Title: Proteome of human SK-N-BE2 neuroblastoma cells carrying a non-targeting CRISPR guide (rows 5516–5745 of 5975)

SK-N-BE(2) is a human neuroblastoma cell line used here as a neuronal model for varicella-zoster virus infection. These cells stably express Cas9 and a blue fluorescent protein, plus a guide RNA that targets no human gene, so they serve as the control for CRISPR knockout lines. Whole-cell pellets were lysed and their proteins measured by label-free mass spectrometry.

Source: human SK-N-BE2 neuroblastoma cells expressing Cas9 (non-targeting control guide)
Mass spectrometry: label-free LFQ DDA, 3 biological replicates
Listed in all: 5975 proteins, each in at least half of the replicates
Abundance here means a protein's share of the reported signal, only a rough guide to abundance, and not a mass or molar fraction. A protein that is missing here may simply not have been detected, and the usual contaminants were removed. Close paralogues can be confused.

SIRT2: 3.5 ppm; LIN52: 3.5 ppm; MIEN1: 3.5 ppm; SLC30A5: 3.5 ppm; CMC1: 3.5 ppm; NEMP1: 3.5 ppm; IRF2: 3.5 ppm; CRTC3: 3.5 ppm; RFT1: 3.5 ppm; FKRP: 3.5 ppm.
TMEM237: 3.5 ppm; CCDC9: 3.5 ppm; ASF1B: 3.5 ppm; EPC2: 3.5 ppm; LRRC8D: 3.5 ppm; PKNOX1: 3.5 ppm; TRIM3: 3.5 ppm; TIMP1: 3.5 ppm; YIPF6: 3.5 ppm; RPS6KB2: 3.5 ppm.
FMNL3: 3.5 ppm; FBXO11: 3.5 ppm; ARLN: 3.4 ppm; DESI1: 3.4 ppm; CREG1: 3.4 ppm; AP1S2: 3.4 ppm; LIX1L: 3.4 ppm; SKI: 3.4 ppm; FBXO3: 3.4 ppm; ANKZF1: 3.4 ppm.
ZFYVE1: 3.4 ppm; MCUR1: 3.4 ppm; ZHX1: 3.4 ppm; TEX30: 3.4 ppm; FAM8A1: 3.4 ppm; ADGRA3: 3.4 ppm; STRA6: 3.4 ppm; SPATA20: 3.4 ppm; TRMT61B: 3.4 ppm; ADAT1: 3.3 ppm.
THTPA: 3.3 ppm; FAR2: 3.3 ppm; SLC12A9: 3.3 ppm; POLR3H: 3.3 ppm; ID1: 3.3 ppm; AK5: 3.3 ppm; KMT2B: 3.3 ppm; UBE2J2: 3.3 ppm; ZCCHC9: 3.3 ppm; CLVS2/CLVS1: 3.3 ppm.
TPRG1L: 3.3 ppm; EHD4: 3.3 ppm; CTU1: 3.3 ppm; GZF1: 3.3 ppm; HJURP: 3.3 ppm; SSBP4: 3.3 ppm; LMO4: 3.3 ppm; RAD51C: 3.2 ppm; ZNF771: 3.2 ppm; COA1: 3.2 ppm.
CLDND1: 3.2 ppm; TATDN3: 3.2 ppm; UQCC4: 3.2 ppm; CARD19: 3.2 ppm; WDR45: 3.2 ppm; KCTD18: 3.2 ppm; TMEM223: 3.2 ppm; ZNF664: 3.2 ppm; THAP4: 3.2 ppm; KIRREL1: 3.2 ppm.
SDSL: 3.2 ppm; ITGA1: 3.2 ppm; GATAD1: 3.2 ppm; RIT1: 3.2 ppm; FPGS: 3.2 ppm; RGL1: 3.2 ppm; GPBP1: 3.2 ppm; KIF3C: 3.2 ppm; CCNL1: 3.2 ppm; A0A1P0AZG4: 3.2 ppm.
BCL2L12: 3.2 ppm; CIBAR1: 3.2 ppm; PHAF1: 3.2 ppm; WDR7: 3.1 ppm; KDM6A: 3.1 ppm; YBEY: 3.1 ppm; TGFBRAP1: 3.1 ppm; METTL18: 3.1 ppm; TSC1: 3.1 ppm; TUT1: 3.1 ppm.
KCTD1: 3.1 ppm; CTNNAL1: 3.1 ppm; DGKZ: 3.1 ppm; OFD1: 3.1 ppm; PEX13: 3.1 ppm; CLYBL: 3.1 ppm; ATP5IF1: 3.1 ppm; LZTS2: 3 ppm; RC3H1: 3 ppm; TOR2A: 3 ppm.
MUS81: 3 ppm; ATRN: 3 ppm; LIMD1: 3 ppm; BAD: 3 ppm; RAP2B: 3 ppm; FAM169A: 3 ppm; ABCB10: 3 ppm; KLF3: 3 ppm; CENPT: 3 ppm; DTX3: 3 ppm.
MIEF1: 3 ppm; SPRED2: 3 ppm; MBD4: 3 ppm; ZNF770: 3 ppm; CENPE: 3 ppm; MGAT1: 3 ppm; NEK1: 3 ppm; SPIN2B/SPIN2A: 3 ppm; TMEM41A: 3 ppm; ZBTB9: 3 ppm.
THBS3: 3 ppm; MTFMT: 2.9 ppm; GEN1: 2.9 ppm; APAF1: 2.9 ppm; MARF1: 2.9 ppm; ARL15: 2.9 ppm; DESI2: 2.9 ppm; ASL: 2.9 ppm; SCUBE1: 2.9 ppm; CLK2: 2.9 ppm.
TUBGCP5: 2.9 ppm; AP3B2: 2.9 ppm; FERMT3: 2.9 ppm; CBR4: 2.9 ppm; TMEM87B: 2.9 ppm; PHKB: 2.9 ppm; CRBN: 2.9 ppm; CD109: 2.9 ppm; MIS18A: 2.9 ppm; TSEN54: 2.9 ppm.
RAB33B: 2.9 ppm; CDK19: 2.9 ppm; PDSS2: 2.8 ppm; DCX: 2.8 ppm; HAND1: 2.8 ppm; PLEKHG2: 2.8 ppm; C1orf52: 2.8 ppm; TRAM1: 2.8 ppm; USP42: 2.8 ppm; TMEM63B: 2.8 ppm.
TMED8: 2.8 ppm; ARHGAP31: 2.8 ppm; RAMAC/RAMACL: 2.8 ppm; LACTB: 2.8 ppm; MCEE: 2.8 ppm; CACNA2D2: 2.8 ppm; KATNAL1: 2.8 ppm; SELENOH: 2.8 ppm; UBE2L6: 2.8 ppm; PNPLA2: 2.8 ppm.
SNUPN: 2.7 ppm; PDK1: 2.7 ppm; HASPIN: 2.7 ppm; CHAC2: 2.7 ppm; PDE4DIP: 2.7 ppm; SMAP2: 2.7 ppm; UBXN8: 2.7 ppm; PUS7L: 2.7 ppm; METTL8: 2.7 ppm; SLC19A1: 2.7 ppm.
BCL2: 2.7 ppm; SCYL3: 2.7 ppm; GRK3: 2.7 ppm; GLCCI1: 2.7 ppm; PRMT6: 2.7 ppm; ULK3: 2.7 ppm; TRIM11: 2.7 ppm; PIAS1: 2.7 ppm; WEE1: 2.7 ppm; HPS6: 2.7 ppm.
JUN: 2.7 ppm; KRT8: 2.6 ppm; PARL: 2.6 ppm; SH3BGRL: 2.6 ppm; UBP1: 2.6 ppm; NR2C2: 2.6 ppm; ITSN2: 2.6 ppm; SNAPC4: 2.6 ppm; SUCO: 2.6 ppm; ATG12: 2.6 ppm.
MBTD1: 2.6 ppm; RIC8B: 2.6 ppm; POLR2M: 2.6 ppm; ZNF358: 2.6 ppm; TBL1X/TBL1Y: 2.6 ppm; SPRYD7: 2.5 ppm; PICK1: 2.5 ppm; SPPL2B: 2.5 ppm; FBXL19: 2.5 ppm; MACO1: 2.5 ppm.
TMEM68: 2.5 ppm; PDCD2: 2.5 ppm; PRDM10: 2.5 ppm; C2CD2L: 2.5 ppm; GLRX2: 2.5 ppm; EIF2AK4: 2.5 ppm; ATXN7L3: 2.5 ppm; GALNS: 2.5 ppm; AIRIM: 2.5 ppm; SMIM12: 2.5 ppm.
PRKAB2: 2.5 ppm; SNX19: 2.5 ppm; TAF1A: 2.5 ppm; ICE1: 2.5 ppm; SUFU: 2.5 ppm; KDM2B: 2.4 ppm; F13A1: 2.4 ppm; MBD1: 2.4 ppm; MAD2L2: 2.4 ppm; UBE2F: 2.4 ppm.
PNMA8A: 2.4 ppm; HERC1: 2.4 ppm; JAM2: 2.4 ppm; AMBRA1: 2.4 ppm; DPP8: 2.4 ppm; MCL1: 2.4 ppm; SLC38A9: 2.4 ppm; CLU: 2.4 ppm; AKAP10: 2.4 ppm; TCF7L2: 2.4 ppm.